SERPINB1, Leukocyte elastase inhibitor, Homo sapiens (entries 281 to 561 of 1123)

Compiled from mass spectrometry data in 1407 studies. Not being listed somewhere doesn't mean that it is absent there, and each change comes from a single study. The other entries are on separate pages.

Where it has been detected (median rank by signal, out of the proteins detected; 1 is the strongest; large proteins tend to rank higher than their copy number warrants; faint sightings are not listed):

• CD8+ CAR-T cells	no. 760 of 6400 (1 study)
• Caco-2 cells (Homo sapiens with Severe acute respiratory syndrome coronavirus 2)	no. 670 of 5100 (4 studies, 540 to 750)
• A549-ACE2 cells (Homo sapiens with Severe acute respiratory syndrome coronavirus 2)	no. 720 of 5700 (3 studies, 240 to 1900)
• HBEC3-KT cells	no. 650 of 4600 (1 study)
• A431 cells	no. 760 of 6200 (4 studies, 370 to 2800)
• visceral adipose tissue	no. 470 of 2400 (2 studies, 420 to 510)
• hepatic progenitor cells	no. 560 of 3400 (1 study)
• breast tumor	no. 550 of 3200 (9 studies, middle half 350 to 860)
• gastric tumor tissue	no. 370 of 1500 (1 study)
• MCF7-TR cells	no. 540 of 3100 (1 study)
• mature scar	no. 360 of 1400 (1 study)
• mammary epithelial and breast cancer cell lines	no. 640 of 4300 (1 study)
• blood serum	no. 290 of 890 (2 studies, 270 to 320)
• A549-ACE2 cells (Homo sapiens with Severe acute respiratory syndrome-related coronavirus)	no. 740 of 5700 (1 study)
• H1944 cells	no. 510 of 2700 (1 study)
• dermis	no. 500 of 2500 (2 studies, 310 to 680)
• SW480 and SW620 cells	no. 600 of 3700 (1 study)
• RERF-LC-KJ cells	no. 560 of 3300 (1 study)
• kidney tubular epithelial cells	no. 950 of 9200 (1 study)
• NB4 cells	no. 700 of 4900 (2 studies, 140 to 1300)
• Burkitt lymphoma tumor	no. 700 of 4900 (1 study)
• circulating osteoprogenitor cells	no. 540 of 2900 (1 study)
• intestine	no. 490 of 2400 (2 studies, 210 to 770)
• K029A cells	no. 800 of 6300 (1 study)
• A549 cells (Homo sapiens with Influenza B virus)	no. 740 of 5300 (1 study)
• Huh7 cells (Homo sapiens with MERS coronavirus)	no. 840 of 6900 (1 study)
• alveolar type 2 epithelial cells	no. 520 of 2600 (1 study)
• Hs68 cells	no. 350 of 1200 (1 study)
• mesangial cells	no. 840 of 6800 (1 study)
• thymus	no. 570 of 3100 (1 study)
• retina	no. 660 of 4100 (2 studies, 600 to 710)
• glomerulus	no. 390 of 1400 (5 studies, 200 to 790)
• SK-MEL-28 cells	no. 1100 of 11000 (1 study)
• SeAx cells	no. 610 of 3500 (1 study)
• triple-negative breast cancer cells	no. 500 of 2300 (1 study)
• HPAC cells	no. 510 of 2400 (3 studies, 350 to 610)
• bile	no. 470 of 2000 (2 studies, 370 to 580)
• thyroid	no. 460 of 1900 (1 study)
• K562 cells	no. 810 of 5900 (23 studies, middle half 630 to 1100)
• colon submucosa/wall	no. 580 of 3000 (1 study)
• MDA-MB-231-LM2 cells	no. 800 of 5600 (1 study)
• olfactory bulb	no. 590 of 3000 (2 studies, 520 to 660)
• lung airway cells	no. 410 of 1500 (1 study)
• H460 cells	no. 740 of 4800 (2 studies, 630 to 850)
• PEER cells	no. 620 of 3400 (1 study)
• SW480 cells	no. 860 of 6500 (9 studies, middle half 710 to 950)
• kidney tubulointerstitium	no. 890 of 6800 (1 study)
• THP-1 cells	no. 730 of 4600 (18 studies, middle half 600 to 1600)
• umbilical cord blood	no. 500 of 2200 (1 study)
• RCC4 cells	no. 860 of 6300 (1 study)
• ACH-3P cells	no. 550 of 2600 (1 study)
• synovial fluid	no. 240 of 490 (1 study)
• lung endothelial cells	no. 1000 of 8500 (1 study)
• red blood cells	no. 280 of 620 (6 studies, 57 to 320)
• urinary bladder	no. 610 of 3100 (2 studies, 580 to 650)
• amniotic fluid cells	no. 470 of 1800 (3 studies, 370 to 540)
• pancreatic duct-like organoids	no. 800 of 5200 (2 studies, 700 to 900)
• blood	no. 340 of 950 (3 studies, 130 to 1300)
• keratinocytes	no. 710 of 4000 (5 studies, 280 to 1800)
• giant cell tumor of bone cells	no. 940 of 7000 (1 study)
• cultured breast cell line	no. 940 of 6900 (1 study)
• SNU-423 cells	no. 920 of 6600 (1 study)
• A549-ACE2 cells	no. 860 of 5700 (3 studies, 260 to 1900)
• heart left ventricle	no. 720 of 4000 (4 studies, 630 to 1500)
• ABC-1 cells	no. 660 of 3300 (1 study)
• osteoblasts	no. 970 of 7100 (1 study)
• SKOV3-IP1 cells	no. 910 of 6300 (1 study)
• Calu-3 cells	no. 990 of 7400 (2 studies, 390 to 1600)
• UMRC-2 cells	no. 570 of 2400 (1 study)
• right atrium	no. 840 of 5200 (2 studies, 780 to 900)
• aortic valve	no. 720 of 3800 (1 study)
• MV4-11 cells	no. 930 of 6300 (6 studies, 620 to 2100)
• ALL-SIL cells	no. 670 of 3300 (1 study)
• A549-hACE2 cells	no. 960 of 6700 (1 study)
• skin	no. 580 of 2400 (12 studies, middle half 450 to 790)
• cancer cell lines	no. 960 of 6600 (1 study)
• skin dermal-epidermal junction	no. 360 of 920 (1 study)
• HCCLM3 cells	no. 910 of 5800 (1 study)
• OECM-1 cells	no. 970 of 6700 (1 study)
• SUM159PT cells	no. 890 of 5600 (5 studies, 570 to 1200)
• pancreatic β-like cell spheroids	no. 580 of 2400 (1 study)
• PNT1A cells	no. 880 of 5300 (1 study)
• epidermis of skin equivalent	no. 740 of 3700 (1 study)
• blood plasma	no. 350 of 820 (4 studies, 200 to 470)
• glioblastoma tumor	no. 680 of 3100 (1 study)
• SNU-387 cells	no. 980 of 6300 (2 studies, 710 to 1200)
• granulosa cells	no. 780 of 4000 (4 studies, 620 to 1100)
• left ventricle	no. 870 of 5000 (5 studies, 760 to 1000)
• cancer-associated fibroblasts	no. 1000 of 6700 (2 studies, 650 to 1400)
• brainstem	no. 780 of 4000 (1 study)
• colon cancer cells	no. 980 of 6100 (1 study)
• HepAD38 cells	no. 830 of 4400 (1 study)
• endothelial colony forming cells	no. 1100 of 8300 (1 study)
• BT-20 cells	no. 970 of 6000 (2 studies, 550 to 1400)
• cartilage	no. 310 of 620 (1 study)
• gingival crevicular fluid	no. 370 of 880 (1 study)
• abdominal aorta	no. 310 of 600 (1 study)
• A549-hACE2 cells (Homo sapiens with Severe acute respiratory syndrome coronavirus 2)	no. 1000 of 6700 (1 study)
• dental pulp stem cells	no. 840 of 4400 (1 study)
• 3D bone model	no. 740 of 3300 (1 study)
• WI-38 cells	no. 640 of 2500 (1 study)
• occipital artery	no. 830 of 4200 (1 study)
• liver microtissues	no. 470 of 1300 (1 study)
• H1975 cells	no. 710 of 3000 (1 study)
• Huh1 cells	no. 990 of 5900 (2 studies, 790 to 1200)
• Huh-7 Lunet cells	no. 680 of 2700 (1 study)
• EBC-1 cells	no. 920 of 5000 (2 studies, 890 to 950)
• cultured adipocytes	no. 1000 of 6000 (1 study)
• valve interstitial cells	no. 1100 of 7600 (1 study)
• endothelial cells	no. 870 of 4300 (1 study)
• gingival fibroblasts (Homo sapiens with Human alphaherpesvirus 1)	no. 950 of 5200 (1 study)
• U1 cells (Homo sapiens with Human immunodeficiency virus 1)	no. 1100 of 6400 (1 study)
• breast	no. 680 of 2600 (5 studies, 370 to 900)
• skeletal muscle	no. 620 of 2100 (17 studies, middle half 500 to 790)
• renal proximal tubular epithelial cells	no. 1200 of 7500 (1 study)
• arterial media	no. 350 of 670 (1 study)
• myocardium	no. 720 of 2800 (1 study)
• RMG-1 cells	no. 680 of 2500 (1 study)
• UPMD2 cells	no. 760 of 3200 (1 study)
• mesenchymal stem cells	no. 1100 of 6300 (3 studies, 720 to 1700)
• BJ-5ta cells	no. 1100 of 6400 (1 study)
• THP-1 macrophages	no. 990 of 5200 (8 studies, middle half 840 to 1200)
• ovarian clear cell carcinoma cells	no. 1100 of 6100 (1 study)
• SEM cells	no. 1200 of 8100 (1 study)
• type 2 skeletal muscle fibers	no. 600 of 1900 (1 study)
• craniopharyngioma	no. 830 of 3600 (1 study)
• gastric tumor tissue immune cells	no. 560 of 1600 (1 study)
• NCI-H1975 cells	no. 1000 of 5500 (2 studies, 560 to 1500)
• tonsil	no. 830 of 3600 (2 studies, 360 to 1300)
• OVCAR-8 cells	no. 1100 of 6000 (3 studies, 940 to 2400)
• THP-1 cells (Homo sapiens with Semliki Forest virus)	no. 980 of 4900 (1 study)
• MCF7 and T47D cells	no. 1200 of 7400 (1 study)
• kidney endothelial cells	no. 1300 of 8500 (1 study)
• Huh7 cells (Homo sapiens with Severe acute respiratory syndrome coronavirus 2)	no. 1100 of 5900 (2 studies, 390 to 1800)
• cholangiocytes	no. 1200 of 7500 (1 study)
• heart	no. 910 of 4200 (3 studies, 770 to 1300)
• RPMI-8226 cells	no. 1100 of 6200 (2 studies, 1100 to 1200)
• HGEK-16 gingival keratinocytes (Homo sapiens with Aggregatibacter actinomycetemcomitans)	no. 820 of 3300 (1 study)
• intrahepatic cholangiocarcinoma cell lines	no. 740 of 2700 (1 study)
• HCT116 cells	no. 1000 of 5300 (33 studies, middle half 760 to 1300)
• hepatocyte spheroids	no. 810 of 3200 (3 studies, 700 to 860)
• femoral artery	no. 870 of 3600 (1 study)
• liver spheroids	no. 860 of 3600 (2 studies, 860 to 870)
• HaCaT cells (Homo sapiens with Human alphaherpesvirus 1)	no. 1100 of 5800 (1 study)
• HepG2 cells	no. 1100 of 6000 (20 studies, middle half 950 to 1400)
• dermal lymphatic endothelial cells	no. 980 of 4600 (1 study)
• KBM-7 cells	no. 1300 of 7500 (1 study)
• VL-17A cells	no. 1100 of 6100 (1 study)
• Huh7 cells	no. 1200 of 7200 (11 studies, middle half 740 to 1900)
• 22Rv1 cells	no. 1000 of 5100 (8 studies, middle half 810 to 1400)
• kidney	no. 810 of 3100 (8 studies, middle half 670 to 840)
• bone marrow stromal stem cells	no. 890 of 3700 (1 study)
• foreskin fibroblasts	no. 1000 of 4900 (2 studies, 500 to 1600)
• placenta	no. 590 of 1600 (3 studies, 490 to 960)
• type 1 skeletal muscle fibers	no. 650 of 1900 (1 study)
• epidermis	no. 680 of 2100 (4 studies, 110 to 1400)
• kidney tubules	no. 1100 of 5000 (1 study)
• renal proximal tubular epithelial cells (Homo sapiens with BK polyomavirus)	no. 1300 of 7500 (1 study)
• QH cells	no. 900 of 3500 (1 study)
• epiretinal membrane	no. 510 of 1200 (1 study)
• OCI-Ly1 cells	no. 1300 of 7900 (1 study)
• dermal fibroblasts	no. 1100 of 5300 (10 studies, middle half 770 to 1300)
• liver sinusoidal endothelial cells	no. 1300 of 6800 (1 study)
• endometrial organoids	no. 500 of 1100 (1 study)
• HGEK-16 gingival keratinocytes (Homo sapiens with Aggregatibacter aphrophilus with Aggregatibacter actinomycetemcomitans)	no. 880 of 3300 (1 study)
• CaOV3 cells	no. 1100 of 5000 (1 study)
• primary hepatocytes	no. 1100 of 4900 (3 studies, 820 to 1300)
• HFF-1 cells (Homo sapiens with Human betaherpesvirus 5)	no. 1100 of 5100 (1 study)
• aqueous humor	no. 510 of 1100 (3 studies, 460 to 740)
• breast lobules	no. 460 of 900 (1 study)
• muscle-tendon tissue	no. 850 of 3000 (1 study)
• coronary artery	no. 460 of 880 (1 study)
• brown adipocytes	no. 870 of 3100 (1 study)
• HaCaT cells	no. 870 of 3000 (8 studies, middle half 490 to 1100)
• brain endothelial cells	no. 1500 of 8500 (1 study)
• meibomian gland carcinoma cells	no. 970 of 3800 (1 study)
• decidua	no. 690 of 1900 (1 study)
• SNU-475 cells	no. 510 of 1000 (1 study)
• left atrium	no. 1200 of 5300 (1 study)
• pancreatic cancer cells	no. 1300 of 6300 (3 studies, 650 to 1900)
• PC-3 cells	no. 1300 of 6400 (9 studies, middle half 910 to 2100)
• stem cell-derived cardiomyocyte aggregates	no. 1000 of 4000 (1 study)
• THP-1 macrophages (Homo sapiens with Vaccinia virus)	no. 1400 of 7200 (1 study)
• pericytes (Homo sapiens with Human immunodeficiency virus 1 with Severe acute respiratory syndrome coronavirus 2)	no. 1300 of 6500 (1 study)
• CCRF-CEM cells	no. 970 of 3600 (1 study)
• liver endothelial cells	no. 1500 of 8400 (1 study)
• meninges	no. 850 of 2800 (2 studies, 680 to 1000)
• NCI-H838 cells	no. 910 of 3100 (1 study)
• DU145 cells	no. 1300 of 6200 (2 studies, 1100 to 1500)
• cultured cancer cells	no. 1500 of 8300 (1 study)
• LPS141 cells	no. 1300 of 6600 (1 study)
• reticulocytes	no. 560 of 1200 (1 study)
• HFFF-TERT fibroblasts (Homo sapiens with Human betaherpesvirus 5)	no. 1400 of 7000 (2 studies, 1200 to 1600)
• glioblastoma	no. 1300 of 6400 (3 studies, 680 to 1800)
• pericytes	no. 1300 of 6500 (1 study)
• SUIT-2 cells	no. 830 of 2500 (1 study)
• RS4;11 cells	no. 1300 of 5800 (1 study)
• MFM223 and MDA-MB-231 cells	no. 1400 of 6900 (1 study)
• HL-60 cells	no. 1100 of 4600 (6 studies, 160 to 2700)
• podocytes	no. 860 of 2700 (2 studies, 700 to 1000)
• A431/CCKBR cells	no. 990 of 3500 (1 study)
• dental pulp	no. 490 of 870 (1 study)
• outer annulus fibrosus	no. 650 of 1500 (1 study)
• vitreous humor	no. 420 of 640 (1 study)
• HGEK-16 gingival keratinocytes (Homo sapiens with Aggregatibacter aphrophilus)	no. 960 of 3300 (1 study)
• Hs 578T cells	no. 1300 of 5600 (2 studies, 750 to 1800)
• BJ fibroblasts	no. 840 of 2500 (1 study)
• aortic endothelial cells	no. 1300 of 6100 (2 studies, 780 to 1900)
• MRC-5 cells (Homo sapiens with Simian adenovirus Y25 with Severe acute respiratory syndrome coronavirus 2)	no. 1300 of 5900 (1 study)
• blood outgrowth endothelial cells	no. 1500 of 8300 (1 study)
• cerebrospinal fluid	no. 560 of 1100 (2 studies, 280 to 840)
• skin tumor	no. 1000 of 3500 (2 studies, 210 to 1800)
• SK-OV-3 cells	no. 1100 of 4400 (4 studies, 270 to 2100)
• SIG-M5 cells	no. 1300 of 5800 (1 study)
• melanoma tumor	no. 880 of 2700 (1 study)
• stem cell-derived islets	no. 1200 of 4700 (1 study)
• white matter	no. 950 of 3100 (4 studies, 750 to 2200)
• MCF10A cells	no. 1300 of 5600 (9 studies, middle half 770 to 1400)
• left atrial appendage	no. 800 of 2200 (1 study)
• HGEK-16 gingival keratinocytes	no. 960 of 3100 (1 study)
• LM3 cells	no. 1300 of 5300 (1 study)
• lung microvascular endothelial cells	no. 1200 of 4600 (1 study)
• bone marrow plasma cells	no. 1200 of 4900 (2 studies, 380 to 2100)
• HUVEC	no. 1500 of 7500 (4 studies, 800 to 2100)
• kidney cortex	no. 970 of 3100 (3 studies, 300 to 970)
• lymph node perfusate	no. 670 of 1500 (1 study)
• BxPC-3 cells	no. 1000 of 3300 (3 studies, 410 to 1000)
• cardiac endothelial cells	no. 1600 of 8400 (1 study)
• MIA PaCa-2 cells	no. 1300 of 5100 (11 studies, middle half 900 to 1500)
• T47D cells	no. 1200 of 4800 (3 studies, 1000 to 2400)
• glioblastoma stem cells	no. 1000 of 3400 (1 study)
• adipocytes	no. 1100 of 3700 (2 studies, 760 to 1400)
• gastric tumor stroma	no. 700 of 1500 (1 study)
• hematopoietic stem cells	no. 1000 of 3500 (1 study)
• pericytes (Homo sapiens with Severe acute respiratory syndrome coronavirus 2)	no. 1400 of 6500 (1 study)
• lentoid bodies	no. 1700 of 8700 (1 study)
• fibroblasts (Homo sapiens with Murine respirovirus)	no. 1500 of 7300 (1 study)
• epidermal keratinocytes	no. 910 of 2600 (2 studies, 280 to 1500)
• fibroblasts	no. 1500 of 6800 (5 studies, 1000 to 5300)
• skeletal muscle fibers	no. 840 of 2200 (7 studies, 450 to 1600)
• inner limiting membrane	no. 470 of 670 (1 study)
• H4 neuroglioma cells	no. 1100 of 3500 (1 study)
• SCC61 cells	no. 1000 of 3300 (1 study)
• umbilical vein endothelial cells	no. 1400 of 5600 (4 studies, 1000 to 3300)
• OV81.2 cells	no. 1600 of 7200 (1 study)
• skeletal muscle myotubes	no. 1100 of 3300 (1 study)
• PSN1 cells	no. 1700 of 8900 (1 study)
• NB1 cells	no. 1700 of 8300 (2 studies, 1600 to 1700)
• A549 cells (Homo sapiens with Human adenovirus C serotype 5)	no. 1400 of 5600 (1 study)
• glioma stem cells	no. 1500 of 7000 (3 studies, 950 to 3200)
• U-87 MG cells	no. 1300 of 5200 (4 studies, 990 to 1500)
• left ventricle myocardium	no. 970 of 2700 (2 studies, 900 to 1000)
• SQ20B cells	no. 1100 of 3200 (1 study)
• uterosacral ligament	no. 550 of 870 (1 study)
• placental villi (Homo sapiens with Zika virus)	no. 1100 of 3200 (1 study)
• HFF-1 cells	no. 1300 of 4700 (4 studies, 1100 to 1600)
• interventricular septum	no. 1400 of 5400 (1 study)
• differentiated neurons	no. 1100 of 3200 (1 study)
• JHOC-5 cells	no. 1600 of 6900 (2 studies, 1000 to 2100)
• RKO cells	no. 1400 of 5200 (9 studies, middle half 1200 to 1800)
• endometrium	no. 1200 of 4000 (1 study)
• liver	no. 1300 of 4700 (19 studies, middle half 610 to 1800)
• brain	no. 1400 of 5100 (3 studies)
• MEL202 R625G-DEG cells	no. 1700 of 7900 (1 study)
• midbrain organoids	no. 1500 of 6300 (1 study)
• WM239A cells	no. 1600 of 7200 (1 study)
• A-498 cells	no. 1600 of 7400 (1 study)
• neural retina	no. 550 of 810 (1 study)
• coronary artery smooth muscle cells	no. 1200 of 3600 (2 studies, 930 to 1400)
• iPSC-derived endothelial cells	no. 1600 of 6700 (1 study)
• A1847 cells	no. 1300 of 4400 (1 study)
• limbal epithelial stem cells	no. 1200 of 4100 (1 study)
• Tig120 fibroblasts	no. 1200 of 3500 (1 study)
• iris	no. 1000 of 2800 (1 study)
• sural nerve	no. 600 of 920 (1 study)
• MKN45 cells	no. 980 of 2400 (1 study)
• right atrial appendage	no. 1200 of 3900 (1 study)
• hepatocytes	no. 1200 of 3500 (7 studies, 900 to 1600)
• skin fibroblasts	no. 1300 of 4100 (9 studies, middle half 1000 to 1400)
• HFFF2 cells (Homo sapiens with Human betaherpesvirus 5)	no. 1600 of 6800 (1 study)
• NUGC-4 cells	no. 980 of 2300 (1 study)